Title: Early endosome antigen 1 (EEA1), Homo sapiens [Q15075] (entries 1 to 273 of 1094)

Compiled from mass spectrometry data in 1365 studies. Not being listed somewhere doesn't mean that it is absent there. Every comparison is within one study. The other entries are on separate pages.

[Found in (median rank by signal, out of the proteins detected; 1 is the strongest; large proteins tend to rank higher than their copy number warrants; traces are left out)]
* osteoblasts [rank 39 of 7100 (1 study)]
* MCF7 and T47D cells [rank 40 of 7400 (1 study)]
* HCA2 fibroblasts [rank 26 of 2000 (1 study)]
* synovial membrane [rank 71 of 7000 (1 study)]
* MRC-5 cells (Homo sapiens with Simian adenovirus Y25 with Severe acute respiratory syndrome coronavirus 2) [rank 66 of 5900 (1 study)]
* N/TERT-1 keratinocytes [rank 73 of 6900 (1 study)]
* HFFF2 cells [rank 76 of 6700 (1 study)]
* GSC456 glioblastoma stem cells [rank 79 of 7000 (1 study)]
* iPSC-derived neuronal cells [rank 84 of 7600 (1 study)]
* giant cell tumor of bone cells [rank 83 of 7000 (1 study)]
* LM2 cells [rank 85 of 7400 (1 study)]
* 1BR3-hTERT cells [rank 89 of 7400 (1 study)]
* fibroblasts (Homo sapiens with Human betaherpesvirus 5) [rank 87 of 6900 (1 study)]
* testis [rank 81 of 5700 (1 study)]
* internal thoracic artery endothelial cells [rank 59 of 3000 (1 study)]
* mammary epithelial and breast cancer cell lines [rank 71 of 4300 (1 study)]
* SNU-423 cells [rank 89 of 6600 (1 study)]
* mesangial cells [rank 92 of 6800 (1 study)]
* mammary xenograft tumor (Homo sapiens with Mus musculus) [rank 100 of 8100 (1 study)]
* fibroblasts (Homo sapiens with Murine respirovirus) [rank 100 of 7300 (1 study)]
* osteosarcoma cells [rank 100 of 7100 (1 study)]
* HFFF-TERT fibroblasts (Homo sapiens with Human betaherpesvirus 5) [rank 100 of 7000 (2 studies, 94 to 110)]
* OCI-Ly1 cells [rank 120 of 7900 (1 study)]
* myospheres [rank 65 of 2500 (1 study)]
* K029A cells [rank 110 of 6600 (1 study)]
* RC-K8 cells [rank 120 of 7800 (1 study)]
* valve interstitial cells [rank 120 of 7600 (1 study)]
* MEL202 R625G-DEG cells [rank 130 of 7900 (1 study)]
* HFFF-TERT fibroblasts [rank 120 of 6900 (2 studies, 85 to 160)]
* HFFF-TERT fibroblasts (Homo sapiens with Vaccinia virus) [rank 130 of 6900 (2 studies, 89 to 160)]
* cervical squamous cell carcinoma cells [rank 120 of 6300 (1 study)]
* urothelial cells [rank 130 of 7500 (1 study)]
* endothelial cells [rank 100 of 4300 (1 study)]
* urothelial cells (Homo sapiens with BK polyomavirus) [rank 140 of 7500 (1 study)]
* iPSC-derived neural cells [rank 140 of 8300 (1 study)]
* vertebra bone marrow [rank 120 of 5400 (1 study)]
* TIG-3 cells [rank 140 of 6700 (1 study)]
* Tig120 fibroblasts [rank 100 of 3500 (1 study)]
* NCI-H1568 cells [rank 150 of 7200 (1 study)]
* pleura [rank 130 of 5500 (1 study)]
* HEL cells [rank 140 of 5500 (1 study)]
* skull bone marrow [rank 130 of 4300 (1 study)]
* bone marrow stromal stem cells [rank 120 of 3700 (1 study)]
* Huh7 cells (Homo sapiens with SARS coronavirus) [rank 160 of 6500 (1 study)]
* LPS141 cells [rank 170 of 6600 (1 study)]
* kidney tubular epithelial cells [rank 200 of 9200 (1 study)]
* pelvis bone marrow [rank 160 of 5500 (1 study)]
* luminal progenitor cells [rank 160 of 5800 (1 study)]
* pericytes (Homo sapiens with Severe acute respiratory syndrome coronavirus 2) [rank 170 of 6500 (1 study)]
* NCI-H929 cells [rank 200 of 8500 (1 study)]
* pancreatic neuroendocrine neoplasm [rank 180 of 7000 (1 study)]
* SNU-C5 cells [rank 200 of 8000 (1 study)]
* Hep3B2.1-7 cells [rank 180 of 6600 (1 study)]
* SNU-C5 cells (Homo sapiens with Escherichia coli) [rank 220 of 9100 (1 study)]
* iPSC-derived retinal pigment epithelium [rank 200 of 7600 (1 study)]
* pericytes (Homo sapiens with Human immunodeficiency virus 1 with Severe acute respiratory syndrome coronavirus 2) [rank 180 of 6500 (1 study)]
* renal proximal tubular epithelial cells [rank 210 of 7500 (1 study)]
* urothelial tumoroids [rank 150 of 3800 (1 study)]
* renal proximal tubular epithelial cells (Homo sapiens with BK polyomavirus) [rank 210 of 7500 (1 study)]
* HFFF2 cells (Homo sapiens with Human betaherpesvirus 5) [rank 200 of 6800 (1 study)]
* iPSC-derived astrocytes (Homo sapiens with JC polyomavirus) [rank 220 of 7600 (1 study)]
* embryoid bodies [rank 220 of 7200 (1 study)]
* synovial fibroblasts [rank 170 of 4100 (2 studies, 160 to 190)]
* BeWo b30 cells [rank 170 of 4000 (1 study)]
* fibroblasts (Homo sapiens with human cytomegalovirus) [rank 220 of 6600 (1 study)]
* cancer cell lines [rank 230 of 6900 (2 studies, 220 to 240)]
* hepatocyte-like cells [rank 160 of 3300 (1 study)]
* Huh7 cells (Homo sapiens with MERS coronavirus) [rank 240 of 6900 (1 study)]
* naive pluripotent stem cells [rank 190 of 4300 (1 study)]
* NUGC-4 cells [rank 140 of 2300 (1 study)]
* tumor [rank 240 of 6200 (1 study)]
* KM12L4a cells [rank 240 of 5600 (1 study)]
* HaCaT cells (Homo sapiens with Human alphaherpesvirus 1) [rank 240 of 5800 (1 study)]
* Caco-2 cells (Homo sapiens with Severe acute respiratory syndrome coronavirus 2) [rank 230 of 5100 (4 studies, 85 to 550)]
* podocytes [rank 170 of 2700 (2 studies, 100 to 240)]
* urothelial tumor cells [rank 210 of 3700 (1 study)]
* Hs 578T cells [rank 260 of 5600 (2 studies, 200 to 320)]
* vertebra [rank 260 of 5700 (1 study)]
* THP-1 macrophages (Homo sapiens with Vaccinia virus) [rank 300 of 7200 (1 study)]
* cortical organoids [rank 250 of 4900 (3 studies, 91 to 850)]
* meibomian gland carcinoma cells [rank 220 of 3800 (1 study)]
* pericytes [rank 290 of 6500 (1 study)]
* liver sinusoidal endothelial cells [rank 300 of 6800 (1 study)]
* SW1710 cells [rank 180 of 2500 (1 study)]
* SK-N-SH cells (Homo sapiens with Severe acute respiratory syndrome coronavirus 2) [rank 250 of 4600 (1 study)]
* hepatic stellate cells [rank 290 of 6400 (1 study)]
* Patu-T cells [rank 200 of 2800 (1 study)]
* Ishikawa cells [rank 290 of 5400 (2 studies, 220 to 360)]
* KBM-7 cells [rank 350 of 7500 (1 study)]
* aortic endothelial cells [rank 320 of 6100 (2 studies, 180 to 450)]
* bronchial epithelial cells (Homo sapiens with Severe acute respiratory syndrome-related coronavirus) [rank 300 of 5400 (1 study)]
* GP2d cells [rank 320 of 6200 (1 study)]
* LNCaP AI cells [rank 340 of 6700 (1 study)]
* BT-549 cells [rank 320 of 5900 (4 studies, 150 to 1600)]
* bronchial epithelial cells (Homo sapiens with Severe acute respiratory syndrome coronavirus 2) [rank 300 of 5400 (1 study)]
* LS1034 cells [rank 370 of 7900 (1 study)]
* dermal lymphatic endothelial cells [rank 290 of 4600 (1 study)]
* skin mast cells [rank 230 of 2900 (1 study)]
* hepatic progenitor cells [rank 240 of 3400 (1 study)]
* HFF-1 cells (Homo sapiens with Human betaherpesvirus 5) [rank 300 of 5100 (1 study)]
* lung endothelial cells [rank 400 of 8500 (1 study)]
* NALM-6 cells [rank 390 of 8100 (1 study)]
* skin-derived mast cells [rank 280 of 4100 (1 study)]
* lymph node perfusate [rank 170 of 1500 (1 study)]
* OKF6/TERT1 cells [rank 290 of 4100 (1 study)]
* 1321N1 cells [rank 460 of 11000 (1 study)]
* MDA-MB-231-LM2 cells [rank 330 of 5600 (1 study)]
* Hs68 cells [rank 150 of 1200 (1 study)]
* SW480 and SW620 cells [rank 280 of 3700 (1 study)]
* pelvis [rank 340 of 5400 (1 study)]
* kidney tubulointerstitium [rank 380 of 6800 (1 study)]
* liver spheroids [rank 360 of 5900 (1 study)]
* A549-hACE2 cells (Homo sapiens with Severe acute respiratory syndrome coronavirus 2) [rank 380 of 6700 (1 study)]
* SUM159PT cells [rank 350 of 5600 (6 studies, 140 to 1700)]
* coronary artery smooth muscle cells [rank 280 of 3600 (2 studies, 220 to 340)]
* adipose tissue mast cells [rank 260 of 3000 (1 study)]
* SGBS preadipocytes [rank 240 of 2600 (1 study)]
* Huh7 cells (Homo sapiens with Severe acute respiratory syndrome coronavirus 2) [rank 360 of 5900 (2 studies, 260 to 470)]
* A549-hACE2 cells [rank 390 of 6700 (1 study)]
* U251 cells [rank 350 of 5400 (3 studies, 160 to 2600)]
* kidney endothelial cells [rank 440 of 8500 (1 study)]
* Panc 10.05 cells [rank 360 of 5500 (1 study)]
* HFFF-TERT fibroblasts (Homo sapiens with human cytomegalovirus) [rank 360 of 5800 (1 study)]
* WI-38 cells [rank 240 of 2500 (1 study)]
* cardiac endothelial cells [rank 450 of 8400 (1 study)]
* COR-L24 cells [rank 450 of 8500 (1 study)]
* HCCLM3 cells [rank 380 of 5800 (1 study)]
* TEX cells [rank 410 of 6800 (1 study)]
* dental pulp stem cells [rank 340 of 4400 (1 study)]
* TT cells [rank 460 of 8100 (1 study)]
* hTERT RPE-1 cells [rank 440 of 7100 (3 studies, 77 to 1400)]
* cancer-associated fibroblasts [rank 420 of 6700 (2 studies, 68 to 780)]
* SU.86.86 cells [rank 460 of 7900 (1 study)]
* lentoid bodies [rank 490 of 8700 (1 study)]
* pancreatic cancer cell lines [rank 310 of 3500 (1 study)]
* liver endothelial cells [rank 490 of 8400 (1 study)]
* RERF-LC-KJ cells [rank 310 of 3300 (1 study)]
* JJN-3 cells [rank 490 of 8400 (1 study)]
* BJ-5ta cells [rank 440 of 6400 (1 study)]
* glioblastoma stem cells [rank 300 of 2900 (2 studies, 170 to 430)]
* dorsolateral prefrontal cortex [rank 300 of 2800 (1 study)]
* WM239A cells [rank 470 of 7200 (1 study)]
* HK-2 cells (Homo sapiens with Severe acute respiratory syndrome coronavirus 2) [rank 370 of 4300 (1 study)]
* GAMG cells [rank 470 of 7000 (2 studies, 470 to 480)]
* foreskin fibroblasts [rank 310 of 3000 (3 studies, 23 to 660)]
* placenta barrier model [rank 480 of 7000 (1 study)]
* premotor cortex [rank 350 of 3700 (1 study)]
* HFE145 cells [rank 280 of 2400 (1 study)]
* 3D bone model [rank 330 of 3300 (1 study)]
* SCC61 cells [rank 330 of 3300 (1 study)]
* dermal fibroblasts [rank 430 of 5300 (10 studies, middle half 270 to 740)]
* Ewing sarcoma cells [rank 500 of 7300 (1 study)]
* brain endothelial cells [rank 550 of 8500 (1 study)]
* MRC-5 cells [rank 350 of 3500 (3 studies, 50 to 660)]
* retinal pigment epithelium [rank 500 of 7100 (1 study)]
* pancreatic islets [rank 410 of 4700 (3 studies, 320 to 2600)]
* low-grade serous ovarian carcinoma cell lines [rank 440 of 5500 (1 study)]
* UPMD2 cells [rank 340 of 3200 (1 study)]
* SQ20B cells [rank 340 of 3200 (1 study)]
* A549 cells (Homo sapiens with Severe acute respiratory syndrome coronavirus 2) [rank 410 of 4500 (3 studies, 260 to 1200)]
* NP/inner annulus fibrosus [rank 190 of 990 (1 study)]
* U1 cells (Homo sapiens with Human immunodeficiency virus 1) [rank 490 of 6400 (1 study)]
* proximal tubular epithelial cells [rank 490 of 6400 (1 study)]
* blood outgrowth endothelial cells [rank 560 of 8300 (1 study)]
* Ewing sarcoma xenograft tumors (Homo sapiens with Mus musculus) [rank 460 of 5600 (1 study)]
* right atrium [rank 440 of 5200 (2 studies, 220 to 660)]
* LS180 cells [rank 660 of 11000 (1 study)]
* skeletal muscle myotubes [rank 370 of 3400 (2 studies, 56 to 690)]
* myotubes [rank 320 of 2500 (3 studies, 220 to 1000)]
* PNT1A cells [rank 470 of 5300 (1 study)]
* trophectoderm stem cells [rank 350 of 3000 (1 study)]
* KYSE-270 cells [rank 590 of 8300 (1 study)]
* nasal mucosa [rank 420 of 4000 (1 study)]
* myoblasts (Homo sapiens with Zika virus) [rank 380 of 3300 (1 study)]
* BJ fibroblasts [rank 330 of 2500 (1 study)]
* AC16 cells (Homo sapiens with Severe acute respiratory syndrome coronavirus 2) [rank 440 of 4400 (1 study)]
* HFF-1 cells (Homo sapiens with Monkeypox virus) [rank 370 of 3000 (1 study)]
* SW1990 cells [rank 570 of 7000 (1 study)]
* DKFZ-BT40 cells [rank 510 of 5600 (1 study)]
* nucleus pulposus [rank 200 of 830 (1 study)]
* SK-MEL-28 cells [rank 720 of 11000 (1 study)]
* mesenchymal stem cells [rank 480 of 4800 (4 studies, 39 to 980)]
* iPSC-derived myoblasts [rank 530 of 5700 (1 study)]
* pancreatic stroma [rank 510 of 5300 (1 study)]
* lung microvascular endothelial cells [rank 480 of 4600 (1 study)]
* spleen [rank 400 of 3200 (1 study)]
* EA.hy926 cells [rank 630 of 7900 (2 studies, 540 to 720)]
* Caco-2 cells [rank 500 of 4900 (6 studies, 280 to 1600)]
* iPSC-derived midbrain progenitor cells [rank 590 of 6700 (1 study)]
* Kasumi-1 cells [rank 490 of 4500 (3 studies, 230 to 920)]
* mitral valve [rank 400 of 3000 (1 study)]
* HUVEC [rank 570 of 6000 (7 studies, 180 to 1300)]
* tumor pericytes [rank 550 of 5600 (1 study)]
* A549 cells (Homo sapiens with Simian adenovirus Y25 with Severe acute respiratory syndrome coronavirus 2) [rank 590 of 6400 (1 study)]
* HFF-1 cells [rank 510 of 4700 (4 studies, 270 to 990)]
* iPSC-derived cardioids [rank 510 of 4600 (1 study)]
* CD34+ hematopoietic stem/progenitor cells [rank 630 of 7000 (1 study)]
* SK-OV-3 cells [rank 480 of 3900 (5 studies, 260 to 1100)]
* ARPE-19 cells [rank 620 of 6600 (2 studies, 72 to 1200)]
* bone marrow stromal cells [rank 410 of 2800 (2 studies, 150 to 660)]
* bladder cancer cell lines [rank 550 of 4900 (1 study)]
* MCF7-TR cells [rank 280 of 1300 (1 study)]
* ABC-1 cells [rank 450 of 3300 (1 study)]
* NCI-H838 cells [rank 460 of 3100 (1 study)]
* SKOV3-IP1 cells [rank 650 of 6300 (1 study)]
* SiHa cells (Homo sapiens with Human papillomavirus type 16) [rank 510 of 3900 (1 study)]
* HLE-B3 cells [rank 560 of 4600 (1 study)]
* 451Lu cells [rank 520 of 4000 (1 study)]
* HBLAK cells [rank 410 of 2400 (1 study)]
* iris [rank 440 of 2800 (1 study)]
* Purkinje cells [rank 490 of 3400 (1 study)]
* ML-2 cells [rank 650 of 5800 (1 study)]
* dermis [rank 410 of 2300 (3 studies, 130 to 1100)]
* A-498 cells [rank 640 of 5300 (2 studies, 87 to 1200)]
* HT-1080 cells [rank 620 of 5000 (5 studies, 290 to 1600)]
* testicular peritubular cells [rank 440 of 2600 (2 studies, 200 to 690)]
* astrocytes [rank 610 of 4800 (2 studies, 540 to 680)]
* RT-112 cells [rank 450 of 2600 (2 studies, 260 to 630)]
* bone marrow mesenchymal stromal cells [rank 620 of 4800 (2 studies, 310 to 930)]
* UM-UC-3 cells [rank 580 of 4100 (2 studies, 520 to 640)]
* brain microvascular endothelial cells [rank 630 of 4900 (5 studies, 500 to 1500)]
* ovarian clear cell carcinoma cells [rank 710 of 6100 (1 study)]
* left atrium [rank 660 of 5300 (1 study)]
* LX-2 cells [rank 780 of 7300 (2 studies, 380 to 1200)]
* femoral artery [rank 550 of 3600 (1 study)]
* fibroblasts [rank 690 of 5700 (6 studies, 79 to 1200)]
* C3A cells [rank 540 of 3400 (1 study)]
* brown adipocytes [rank 510 of 3100 (1 study)]
* cultured breast cell line [rank 770 of 6900 (1 study)]
* peripheral blood mononuclear cells [rank 720 of 6100 (4 studies, 120 to 1800)]
* meningioma [rank 370 of 1600 (2 studies, 300 to 440)]
* pancreatic duct-like organoids [rank 670 of 5200 (2 studies, 470 to 880)]
* MDA-MB-468 cells [rank 740 of 6200 (4 studies, 590 to 1100)]
* astrocytes (Homo sapiens with Human immunodeficiency virus 1 with Severe acute respiratory syndrome coronavirus 2) [rank 710 of 5600 (1 study)]
* iPSC-derived astrocytes [rank 790 of 6800 (4 studies, 110 to 2400)]
* EGI-1 cells [rank 720 of 5800 (1 study)]
* gingival fibroblasts (Homo sapiens with Human alphaherpesvirus 1) [rank 690 of 5200 (1 study)]
* MD55A3 cells [rank 840 of 7700 (1 study)]
* muscle-tendon tissue [rank 530 of 3000 (1 study)]
* bone marrow mesenchymal stem cells [rank 620 of 4000 (3 studies, 50 to 1100)]
* N/TERT keratinocytes [rank 670 of 4700 (1 study)]
* HepAD38 cells [rank 650 of 4400 (1 study)]
* OCI-AML3 cells [rank 650 of 4300 (3 studies, 540 to 2100)]
* astrocytes (Homo sapiens with Severe acute respiratory syndrome coronavirus 2) [rank 740 of 5600 (1 study)]
* OCI-AML5 cells [rank 760 of 5900 (1 study)]
* gastric cancer cell lines [rank 860 of 7500 (1 study)]
* skin fibroblasts [rank 630 of 3900 (10 studies, middle half 320 to 770)]
* RKO cells [rank 730 of 5200 (9 studies, middle half 380 to 970)]
* umbilical vein endothelial cells [rank 640 of 4100 (6 studies, 300 to 2400)]
* skeletal muscle fibers [rank 500 of 2400 (4 studies, 290 to 990)]
* right atrial appendage [rank 630 of 3900 (1 study)]
* JSQ-3 cells [rank 580 of 3300 (1 study)]
* fibroblastic foci [rank 450 of 2000 (2 studies, 290 to 620)]
* HEL92.1.7 cells [rank 770 of 5800 (1 study)]
* SU-DIPGXIII cells [rank 520 of 2600 (1 study)]
* glioblastoma tumor [rank 570 of 3100 (1 study)]
* T2 cells [rank 700 of 4700 (1 study)]
* HPNE cells [rank 720 of 4900 (1 study)]
* colon mucosa [rank 630 of 3700 (4 studies, 560 to 830)]
* mature monocyte-derived dendritic cells (Homo sapiens with human herpesvirus 2) [rank 640 of 3800 (1 study)]
* placental villi (Homo sapiens with Zika virus) [rank 580 of 3200 (1 study)]
* pancreatic tumor [rank 740 of 5100 (4 studies, 270 to 750)]
* 293T cells (Homo sapiens with Severe acute respiratory syndrome coronavirus 2) [rank 900 of 7600 (1 study)]
* prostate tumor orthograft (Homo sapiens with Mus musculus) [rank 560 of 3000 (1 study)]
* RS4;11 cells [rank 790 of 5800 (1 study)]
* UPMM3 cells [rank 590 of 3200 (1 study)]
* EOL-1 cells [rank 800 of 5900 (1 study)]
* SK-MEL-2 cells [rank 850 of 6600 (1 study)]
* ReN-derived astrocytes [rank 510 of 2300 (1 study)]
* outer annulus fibrosus [rank 420 of 1500 (1 study)]
* choroid plexus organoids [rank 850 of 6300 (1 study)]
* intermediate monocytes [rank 690 of 4100 (1 study)]
* breast cell lines [rank 520 of 2300 (1 study)]